== TENM3 Uncharacterized protein, Gallus gallus ==

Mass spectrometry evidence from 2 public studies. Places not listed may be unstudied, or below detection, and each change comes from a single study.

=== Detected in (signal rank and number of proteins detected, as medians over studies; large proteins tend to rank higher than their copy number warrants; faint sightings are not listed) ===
- brain | #3500 of 6300 (1 study)

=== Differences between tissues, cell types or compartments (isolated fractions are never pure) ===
- migrasomes (collagen) vs cell body [Gallus gallus embryo cells]: 2.4× higher (n=3)
- migrasomes (trypsin) vs cell body [Gallus gallus embryo cells]: 2× higher (n=2)